# Proteins in formalin-fixed papillary thyroid carcinoma tissue from patients without lymph node metastasis (human) (rows 1–234 of 1409)

Archived formalin-fixed, paraffin-embedded tumour tissue from people with papillary thyroid carcinoma, the most common thyroid cancer, was deparaffinized, heated to reverse formalin cross-links, digested with trypsin and analysed by label-free mass spectrometry. These patients had no tumour spread to the neck lymph nodes at the time of surgery. Papillary carcinomas arise from thyroid follicular cells, which make the hormone precursor thyroglobulin.

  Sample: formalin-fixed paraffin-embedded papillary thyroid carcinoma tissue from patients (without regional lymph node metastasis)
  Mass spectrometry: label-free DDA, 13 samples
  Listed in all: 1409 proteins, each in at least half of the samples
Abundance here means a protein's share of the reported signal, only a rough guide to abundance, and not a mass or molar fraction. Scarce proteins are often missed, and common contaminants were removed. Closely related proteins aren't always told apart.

| rank | gene | protein | amount (ppm) | seen in |
| --- | --- | --- | --- | --- |
| 1 | TG | Thyroglobulin | 54000 | 13/13 |
| 2 | HBB | Hemoglobin subunit beta | 39000 | 13/13 |
| 3 | H4C1 | Histone H4 | 31000 | 13/13 |
| 4 | ACTB | Actin, cytoplasmic 1 | 24000 | 13/13 |
| 5 | H2BC4/H2BC12/H2BC14/… | Histone H2B type 1-C/E/F/G/I | 23000 | 13/13 |
| 6 | HBA1 | Hemoglobin subunit alpha | 23000 | 13/13 |
| 7 | H2AX | Histone H2AX | 21000 | 13/13 |
| 8 | S100A6 | Protein S100-A6 | 16000 | 13/13 |
| 9 | H3-3A | Histone H3.3 | 16000 | 13/13 |
| 10 | ALB | Albumin | 14000 | 13/13 |
| 11 | EEF1A1/EEF1A1P5 | Elongation factor 1-alpha 1 | 10000 | 13/13 |
| 12 | CTSB | Cathepsin B | 9800 | 13/13 |
| 13 | GAPDH | Glyceraldehyde-3-phosphate dehydrogenase | 9400 | 13/13 |
| 14 | PRDX1 | Peroxiredoxin-1 | 8600 | 13/13 |
| 15 | VIM | Vimentin | 8400 | 13/13 |
| 16 | H2AC6 | Histone H2A type 1-C | 8000 | 13/13 |
| 17 | PEBP1 | Phosphatidylethanolamine-binding protein 1 | 7800 | 13/13 |
| 18 | UBA52/RPS27A/UBB/… | Ubiquitin-ribosomal protein eL40 fusion protein | 6800 | 13/13 |
| 19 | ATP5F1A | ATP synthase F(1) complex subunit alpha, mitochondrial | 6500 | 13/13 |
| 20 | TPI1 | Triosephosphate isomerase | 5800 | 13/13 |
| 21 | KRT19 | Keratin, type I cytoskeletal 19 | 5600 | 13/13 |
| 22 | H1-4 | Histone H1.4 | 5000 | 13/13 |
| 23 | CALM3/CALM2/CALM1 | Calmodulin-3 | 4900 | 13/13 |
| 24 | KRT8 | Keratin, type II cytoskeletal 8 | 4800 | 13/13 |
| 25 | H3-7 | Histone H3-7 | 4700 | 13/13 |
| 26 | COL1A1 | Collagen alpha-1(I) chain | 4400 | 13/13 |
| 27 | HSP90AB1 | Heat shock protein HSP 90-beta | 4400 | 13/13 |
| 28 | TUBA1B | Tubulin alpha-1B chain | 4400 | 13/13 |
| 29 | ANXA1 | Annexin A1 | 4300 | 13/13 |
| 30 | KRT18 | Keratin, type I cytoskeletal 18 | 4200 | 13/13 |
| 31 | COL1A2 | Collagen alpha-2(I) chain | 4200 | 13/13 |
| 32 | HSPB1 | Heat shock protein beta-1 | 4200 | 13/13 |
| 33 | MDH2 | Malate dehydrogenase, mitochondrial | 4100 | 13/13 |
| 34 | HBD | Hemoglobin subunit delta | 4100 | 13/13 |
| 35 | YWHAZ | 14-3-3 protein zeta/delta | 4000 | 13/13 |
| 36 | POSTN | Periostin | 4000 | 13/13 |
| 37 | IGHG1 | Immunoglobulin heavy constant gamma 1 | 3900 | 13/13 |
| 38 | PDIA3 | Protein disulfide-isomerase A3 | 3900 | 13/13 |
| 39 | PKM | Pyruvate kinase PKM | 3800 | 13/13 |
| 40 | ENO1 | Alpha-enolase | 3700 | 13/13 |
| 41 | CFL1 | Cofilin-1 | 3600 | 13/13 |
| 42 | ATP5F1B | ATP synthase F(1) complex subunit beta, mitochondrial | 3500 | 13/13 |
| 43 | UQCRC1 | Cytochrome b-c1 complex subunit 1, mitochondrial | 3500 | 13/13 |
| 44 | MYL6 | Myosin light polypeptide 6 | 3500 | 13/13 |
| 45 | HSPA1B/HSPA1A | Heat shock 70 kDa protein 1B | 3400 | 13/13 |
| 46 | RPSA/RPSA2 | Small ribosomal subunit protein uS2 | 3400 | 13/13 |
| 47 | HSP90B1 | Endoplasmin | 3400 | 13/13 |
| 48 | PGK1 | Phosphoglycerate kinase 1 | 3300 | 13/13 |
| 49 | LMNA | Prelamin-A/C | 3100 | 13/13 |
| 50 | HSPA5 | Endoplasmic reticulum chaperone BiP | 3100 | 13/13 |
| 51 | ANXA5 | Annexin A5 | 3100 | 13/13 |
| 52 | LUM | Lumican | 3000 | 13/13 |
| 53 | CLU | Clusterin | 3000 | 13/13 |
| 54 | ACTA2/ACTC1/ACTG2 | Actin, aortic smooth muscle | 3000 | 13/13 |
| 55 | SLC25A3 | Solute carrier family 25 member 3 | 2900 | 13/13 |
| 56 | HSDL2 | Hydroxysteroid dehydrogenase-like protein 2 | 2900 | 13/13 |
| 57 | COL14A1 | Collagen alpha-1(XIV) chain | 2900 | 13/13 |
| 58 | MT-CO2 | Cytochrome c oxidase subunit 2 | 2900 | 13/13 |
| 59 | LDHA | L-lactate dehydrogenase A chain | 2800 | 13/13 |
| 60 | KRT7 | Keratin, type II cytoskeletal 7 | 2800 | 13/13 |
| 61 | GSTP1 | Glutathione S-transferase P | 2600 | 13/13 |
| 62 | ALDOA | Fructose-bisphosphate aldolase A | 2600 | 13/13 |
| 63 | HNRNPA2B1 | Heterogeneous nuclear ribonucleoproteins A2/B1 | 2600 | 13/13 |
| 64 | COL6A3 | Collagen alpha-3(VI) chain | 2600 | 13/13 |
| 65 | ANXA2/ANXA2P2 | Annexin A2 | 2500 | 13/13 |
| 66 | SERPINA1 | Alpha-1-antitrypsin | 2400 | 13/13 |
| 67 | HSPA8 | Heat shock cognate 71 kDa protein | 2400 | 13/13 |
| 68 | SORD | Sorbitol dehydrogenase | 2400 | 13/13 |
| 69 | H2AC20/H2AC18 | Histone H2A type 2-C | 2400 | 13/13 |
| 70 | TUBB4B | Tubulin beta-4B chain | 2300 | 13/13 |
| 71 | GSN | Gelsolin | 2300 | 13/13 |
| 72 | RPS26/RPS26P11 | Small ribosomal subunit protein eS26 | 2200 | 13/13 |
| 73 | PARK7 | Parkinson disease protein 7 | 2200 | 13/13 |
| 74 | PTMA | Prothymosin alpha | 2100 | 13/13 |
| 75 | TUBB | Tubulin beta chain | 2100 | 13/13 |
| 76 | YWHAE | 14-3-3 protein epsilon | 2100 | 13/13 |
| 77 | CTSD | Cathepsin D | 2000 | 13/13 |
| 78 | HNRNPK | Heterogeneous nuclear ribonucleoprotein K | 2000 | 13/13 |
| 79 | H1-2 | Histone H1.2 | 2000 | 13/13 |
| 80 | LDHB | L-lactate dehydrogenase B chain | 2000 | 13/13 |
| 81 | RPS11 | Small ribosomal subunit protein uS17 | 1900 | 13/13 |
| 82 | B2M | Beta-2-microglobulin | 1900 | 13/13 |
| 83 | TMSB4X | Thymosin beta-4 | 1900 | 13/13 |
| 84 | COX5B | Cytochrome c oxidase subunit 5B, mitochondrial | 1900 | 13/13 |
| 85 | PHB1 | Prohibitin 1 | 1900 | 13/13 |
| 86 | RPL7A | Large ribosomal subunit protein eL8 | 1900 | 13/13 |
| 87 | RPS14 | Small ribosomal subunit protein uS11 | 1900 | 13/13 |
| 88 | FN1 | Fibronectin | 1900 | 13/13 |
| 89 | MSN | Moesin | 1800 | 13/13 |
| 90 | TKT | Transketolase | 1800 | 13/13 |
| 91 | PRDX5 | Peroxiredoxin-5, mitochondrial | 1800 | 13/13 |
| 92 | ECI1 | Enoyl-CoA delta isomerase 1, mitochondrial | 1800 | 13/13 |
| 93 | HNRNPC | Heterogeneous nuclear ribonucleoproteins C1/C2 | 1700 | 13/13 |
| 94 | BGN | Biglycan | 1700 | 13/13 |
| 95 | LGALS3BP | Galectin-3-binding protein | 1700 | 13/13 |
| 96 | PRELP | Prolargin | 1700 | 13/13 |
| 97 | RPS18 | Small ribosomal subunit protein uS13 | 1700 | 13/13 |
| 98 | CNDP2 | Cytosolic non-specific dipeptidase | 1700 | 13/13 |
| 99 | PFN1 | Profilin-1 | 1700 | 13/13 |
| 100 | PPIB | Peptidyl-prolyl cis-trans isomerase B | 1600 | 13/13 |
| 101 | S100A13 | Protein S100-A13 | 1600 | 13/13 |
| 102 | H1-0 | Histone H1.0 | 1600 | 13/13 |
| 103 | EEF2 | Elongation factor 2 | 1600 | 13/13 |
| 104 | ATP5PO | ATP synthase peripheral stalk subunit OSCP, mitochondrial | 1600 | 13/13 |
| 105 | APMAP | Adipocyte plasma membrane-associated protein | 1600 | 13/13 |
| 106 | DPYSL3 | Dihydropyrimidinase-related protein 3 | 1600 | 13/13 |
| 107 | PPIA | Peptidyl-prolyl cis-trans isomerase A | 1600 | 13/13 |
| 108 | SLC25A5 | ADP/ATP translocase 2 | 1600 | 13/13 |
| 109 | YWHAB | 14-3-3 protein beta/alpha | 1500 | 13/13 |
| 110 | RPL31 | Large ribosomal subunit protein eL31 | 1500 | 13/13 |
| 111 | RAN | GTP-binding nuclear protein Ran | 1500 | 13/13 |
| 112 | SELENBP1 | Methanethiol oxidase | 1500 | 13/13 |
| 113 | PHB2 | Prohibitin-2 | 1500 | 13/13 |
| 114 | RPL22 | Large ribosomal subunit protein eL22 | 1500 | 13/13 |
| 115 | PDIA6 | Protein disulfide-isomerase A6 | 1500 | 13/13 |
| 116 | TPM4 | Tropomyosin alpha-4 chain | 1500 | 13/13 |
| 117 | RPL27A | Large ribosomal subunit protein uL15 | 1500 | 12/13 |
| 118 | ATP5F1D | ATP synthase F(1) complex subunit delta, mitochondrial | 1500 | 13/13 |
| 119 | HNRNPD | Heterogeneous nuclear ribonucleoprotein D0 | 1500 | 13/13 |
| 120 | CLTC | Clathrin heavy chain 1 | 1500 | 13/13 |
| 121 | RPS2 | Small ribosomal subunit protein uS5 | 1400 | 13/13 |
| 122 | PRDX6 | Peroxiredoxin-6 | 1400 | 13/13 |
| 123 | RPS15A | Small ribosomal subunit protein uS8 | 1400 | 13/13 |
| 124 | API5 | Apoptosis inhibitor 5 | 1400 | 13/13 |
| 125 | TAGLN2 | Transgelin-2 | 1400 | 13/13 |
| 126 | CAPG | Macrophage-capping protein | 1400 | 13/13 |
| 127 | RPL13 | Large ribosomal subunit protein eL13 | 1400 | 13/13 |
| 128 | GLUD1/GLUD2 | Glutamate dehydrogenase 1, mitochondrial | 1300 | 13/13 |
| 129 | RPL8 | Large ribosomal subunit protein uL2 | 1300 | 13/13 |
| 130 | VCP | Transitional endoplasmic reticulum ATPase | 1300 | 13/13 |
| 131 | PGM1 | Phosphoglucomutase-1 | 1300 | 13/13 |
| 132 | TSTD1 | Thiosulfate:glutathione sulfurtransferase | 1300 | 13/13 |
| 133 | TAGLN | Transgelin | 1300 | 13/13 |
| 134 | TMEM109 | Voltage-gated monoatomic cation channel TMEM109 | 1300 | 13/13 |
| 135 | RPS19 | Small ribosomal subunit protein eS19 | 1300 | 13/13 |
| 136 | C4B | Complement C4-B | 1300 | 13/13 |
| 137 | CLIC1 | Chloride intracellular channel protein 1 | 1300 | 13/13 |
| 138 | DBI | Acyl-CoA-binding protein | 1200 | 13/13 |
| 139 | HNRNPA1/HNRNPA1L3 | Heterogeneous nuclear ribonucleoprotein A1 | 1200 | 13/13 |
| 140 | UBA1 | Ubiquitin-like modifier-activating enzyme 1 | 1200 | 13/13 |
| 141 | YWHAQ | 14-3-3 protein theta | 1200 | 13/13 |
| 142 | RPL24 | Large ribosomal subunit protein eL24 | 1200 | 13/13 |
| 143 | COX5A | Cytochrome c oxidase subunit 5A, mitochondrial | 1200 | 13/13 |
| 144 | RPS5 | Small ribosomal subunit protein uS7 | 1200 | 13/13 |
| 145 | RPLP2 | Large ribosomal subunit protein P2 | 1200 | 13/13 |
| 146 | ARHGDIA | Rho GDP-dissociation inhibitor 1 | 1200 | 11/13 |
| 147 | APOA1 | Apolipoprotein A-I | 1100 | 13/13 |
| 148 | ALDH9A1 | 4-trimethylaminobutyraldehyde dehydrogenase | 1100 | 13/13 |
| 149 | RPL12 | Large ribosomal subunit protein uL11 | 1100 | 13/13 |
| 150 | RPS25 | Small ribosomal subunit protein eS25 | 1100 | 13/13 |
| 151 | RPL11 | Large ribosomal subunit protein uL5 | 1100 | 13/13 |
| 152 | IGHA1 | Immunoglobulin heavy constant alpha 1 | 1100 | 13/13 |
| 153 | CSTB | Cystatin-B | 1100 | 13/13 |
| 154 | RPS16 | Small ribosomal subunit protein uS9 | 1100 | 13/13 |
| 155 | RPL7 | Large ribosomal subunit protein uL30 | 1100 | 13/13 |
| 156 | SNRPD3 | Small nuclear ribonucleoprotein Sm D3 | 1100 | 13/13 |
| 157 | PRDX3 | Thioredoxin-dependent peroxide reductase, mitochondrial | 1100 | 13/13 |
| 158 | SUMO2 | Small ubiquitin-related modifier 2 | 1100 | 13/13 |
| 159 | TUFM | Elongation factor Tu, mitochondrial | 1100 | 13/13 |
| 160 | HSPD1 | 60 kDa heat shock protein, mitochondrial | 1100 | 13/13 |
| 161 | SH3BGRL3 | SH3 domain-binding glutamic acid-rich-like protein 3 | 1000 | 13/13 |
| 162 | CS | Citrate synthase, mitochondrial | 1000 | 13/13 |
| 163 | H2AZ2/H2AZ1 | Histone H2A.V | 1000 | 13/13 |
| 164 | ACADVL | Very long-chain specific acyl-CoA dehydrogenase, mitochondrial | 1000 | 13/13 |
| 165 | PDIA4 | Protein disulfide-isomerase A4 | 1000 | 13/13 |
| 166 | HNRNPM | Heterogeneous nuclear ribonucleoprotein M | 1000 | 13/13 |
| 167 | COL6A1 | Collagen alpha-1(VI) chain | 1000 | 13/13 |
| 168 | EDF1 | Endothelial differentiation-related factor 1 | 1000 | 13/13 |
| 169 | TALDO1 | Transaldolase | 990 | 13/13 |
| 170 | SLC25A11 | Mitochondrial 2-oxoglutarate/malate carrier protein | 990 | 13/13 |
| 171 | ACO2 | Aconitate hydratase, mitochondrial | 980 | 13/13 |
| 172 | IGHG2 | Immunoglobulin heavy constant gamma 2 | 980 | 13/13 |
| 173 | VDAC2 | Non-selective voltage-gated ion channel VDAC2 | 980 | 13/13 |
| 174 | PSMA5 | Proteasome subunit alpha type-5 | 980 | 13/13 |
| 175 | GPI | Glucose-6-phosphate isomerase | 970 | 13/13 |
| 176 | SFN | 14-3-3 protein sigma | 970 | 12/13 |
| 177 | APCS | Serum amyloid P-component | 970 | 12/13 |
| 178 | RPL6 | Large ribosomal subunit protein eL6 | 970 | 13/13 |
| 179 | ARF1/ARF3 | ADP-ribosylation factor 1 | 970 | 13/13 |
| 180 | TMSB10 | Thymosin beta-10 | 960 | 13/13 |
| 181 | ANXA6 | Annexin A6 | 960 | 13/13 |
| 182 | RPL29 | Large ribosomal subunit protein eL29 | 940 | 13/13 |
| 183 | EEF1D | Elongation factor 1-delta | 930 | 13/13 |
| 184 | COX6C | Cytochrome c oxidase subunit 6C | 920 | 13/13 |
| 185 | DPT | Dermatopontin | 920 | 9/13 |
| 186 | GLOD4 | Glyoxalase domain-containing protein 4 | 920 | 13/13 |
| 187 | RPL10A | Large ribosomal subunit protein uL1 | 920 | 13/13 |
| 188 | HNRNPU | Heterogeneous nuclear ribonucleoprotein U | 900 | 13/13 |
| 189 | RPL23 | Large ribosomal subunit protein uL14 | 900 | 13/13 |
| 190 | RPL35 | Large ribosomal subunit protein uL29 | 900 | 11/13 |
| 191 | ACAT1 | Acetyl-CoA acetyltransferase, mitochondrial | 880 | 12/13 |
| 192 | RPL15 | Large ribosomal subunit protein eL15 | 870 | 11/13 |
| 193 | RPL13A | Large ribosomal subunit protein uL13 | 870 | 13/13 |
| 194 | MAOA | Amine oxidase [flavin-containing] A | 870 | 13/13 |
| 195 | LCP1 | Plastin-2 | 870 | 13/13 |
| 196 | PCBP1 | Poly(rC)-binding protein 1 | 870 | 13/13 |
| 197 | SFPQ | Splicing factor, proline- and glutamine-rich | 860 | 13/13 |
| 198 | SERPINA3 | Alpha-1-antichymotrypsin | 860 | 13/13 |
| 199 | S100A4 | Protein S100-A4 | 860 | 12/13 |
| 200 | RPS6 | Small ribosomal subunit protein eS6 | 850 | 13/13 |
| 201 | RPS8 | Small ribosomal subunit protein eS8 | 850 | 13/13 |
| 202 | PAFAH1B3 | Platelet-activating factor acetylhydrolase IB subunit alpha1 | 840 | 10/13 |
| 203 | CAP1 | Adenylyl cyclase-associated protein 1 | 840 | 13/13 |
| 204 | RPL5 | Large ribosomal subunit protein uL18 | 830 | 13/13 |
| 205 | RPS3 | Small ribosomal subunit protein uS3 | 820 | 13/13 |
| 206 | EEF1G | Elongation factor 1-gamma | 820 | 13/13 |
| 207 | RPS3A | Small ribosomal subunit protein eS1 | 820 | 13/13 |
| 208 | RPL23A | Large ribosomal subunit protein uL23 | 820 | 13/13 |
| 209 | RPL4 | Large ribosomal subunit protein uL4 | 820 | 13/13 |
| 210 | HK1 | Hexokinase-1 | 810 | 13/13 |
| 211 | LAMP1 | Lysosome-associated membrane glycoprotein 1 | 810 | 12/13 |
| 212 | PSMA6 | Proteasome subunit alpha type-6 | 810 | 13/13 |
| 213 | FLNA | Filamin-A | 810 | 13/13 |
| 214 | PBXIP1 | Pre-B-cell leukemia transcription factor-interacting protein 1 | 810 | 12/13 |
| 215 | PGRMC1 | Membrane-associated progesterone receptor component 1 | 800 | 13/13 |
| 216 | CSE1L | Exportin-2 | 800 | 8/13 |
| 217 | TF | Serotransferrin | 800 | 13/13 |
| 218 | COL6A2 | Collagen alpha-2(VI) chain | 790 | 13/13 |
| 219 | GNB1 | Guanine nucleotide-binding protein G(I)/G(S)/G(T) subunit beta-1 | 790 | 13/13 |
| 220 | ACTN4 | Alpha-actinin-4 | 790 | 13/13 |
| 221 | IGKC | Immunoglobulin kappa constant | 780 | 13/13 |
| 222 | PRDX2 | Peroxiredoxin-2 | 780 | 13/13 |
| 223 | SOD2 | Superoxide dismutase [Mn], mitochondrial | 780 | 12/13 |
| 224 | HSD17B10 | 3-hydroxyacyl-CoA dehydrogenase type-2 | 780 | 13/13 |
| 225 | FAU | Ubiquitin-like FUBI-ribosomal protein eS30 fusion protein | 780 | 12/13 |
| 226 | SOD1 | Superoxide dismutase [Cu-Zn] | 770 | 13/13 |
| 227 | PGLS | 6-phosphogluconolactonase | 770 | 13/13 |
| 228 | CALU | Calumenin | 770 | 9/13 |
| 229 | RHOA | Transforming protein RhoA | 770 | 12/13 |
| 230 | MACROH2A2 | Core histone macro-H2A.2 | 770 | 13/13 |
| 231 | DCN | Decorin | 770 | 13/13 |
| 232 | WARS1 | Tryptophan--tRNA ligase, cytoplasmic | 760 | 13/13 |
| 233 | RPS20 | Small ribosomal subunit protein uS10 | 760 | 13/13 |
| 234 | HSPA9 | Stress-70 protein, mitochondrial | 760 | 13/13 |

Thyroglobulin, the main secretory product of thyroid follicular cells, heads the list, and the epithelial keratins 8, 18 and 19 are also prominent; keratin 19 is typical of papillary carcinoma. Hemoglobin chains, albumin, carbonic anhydrase 1 and immunoglobulin come from blood held in the tissue, while type I collagen and periostin reflect the tumour stroma. Histones rank high, as is common in whole-tissue extracts.